# SNRPN (Small nuclear ribonucleoprotein-associated protein), Sus scrofa

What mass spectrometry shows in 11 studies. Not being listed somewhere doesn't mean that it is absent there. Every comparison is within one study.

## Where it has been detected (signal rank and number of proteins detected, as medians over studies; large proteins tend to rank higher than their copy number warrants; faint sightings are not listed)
* peripheral blood mononuclear cells | #370 of 2800 (1 study)
* airway leukocytes | #440 of 2400 (1 study)
* lung | #590 of 4200 (2 studies, 500 to 680)
* liver | #750 of 5600 (1 study)
* lung | #720 of 4600 (1 study)
* glomerulus | #530 of 1400 (1 study)
* lung lower lobe | #830 of 3200 (1 study)
* pancreas | #1200 of 6000 (1 study)
* lung upper lobe | #860 of 2900 (1 study)
* kidney | #1300 of 3300 (1 study)
* cerebral cortex | #1900 of 4600 (1 study)
* longissimus dorsi muscle | #2200 of 5100 (1 study)
* caudate nucleus | #2600 of 5100 (1 study)

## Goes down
* longissimus dorsi muscle of large-body Lijiang pigs | 6 months vs 0 months old, large-body Lijiang pigs | 1.6x (n=3)